**dedD – Cell division protein in Pseudomonas putida**

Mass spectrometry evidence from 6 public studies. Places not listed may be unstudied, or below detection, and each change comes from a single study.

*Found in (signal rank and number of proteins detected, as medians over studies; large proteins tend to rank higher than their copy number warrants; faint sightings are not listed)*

cultured cells  #1200 of 2100 (6 studies, 720 to 1800)

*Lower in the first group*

Pseudomonas putida KT2440 CRISPRi strains engineered for isoprenol production | CRISPRi PP_0368+PP_0812+PP_0815+PP_2136 vs control strain | 1.9× (n=3)
Pseudomonas putida KT2440 CRISPRi strains engineered for isoprenol production | CRISPRi PP_0812+PP_0815+PP_2136 vs control strain | 2.4× (n=3)